## Tc00.1047053506829.110 Fatty acyl CoA synthetase 2, putative in Trypanosoma cruzi

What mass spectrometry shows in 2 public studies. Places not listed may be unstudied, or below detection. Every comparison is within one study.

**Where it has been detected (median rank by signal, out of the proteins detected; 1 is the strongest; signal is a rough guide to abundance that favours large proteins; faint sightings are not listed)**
  epimastigotes — #460 of 7500 (1 study)
  trypomastigotes — #600 of 3400 (1 study)
  amastigotes — #1400 of 4700 (1 study)
  cultured cells — #1000 of 1900 (1 study)
  cultured cells — #1100 of 1900 (1 study)

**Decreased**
  Trypanosoma cruzi CL Brener parasites; amastigote vs epimastigote stage: 4.3× (n=8)